## Ripalpha RIP-like protein, Drosophila melanogaster

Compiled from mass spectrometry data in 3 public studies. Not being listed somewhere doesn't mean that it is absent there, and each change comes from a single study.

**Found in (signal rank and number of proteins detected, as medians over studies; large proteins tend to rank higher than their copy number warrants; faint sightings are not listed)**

preblastoderm embryo extract; #910 of 2500 (1 study)
embryo; #880 of 1600 (1 study)
testis; #2300 of 5700 (1 study)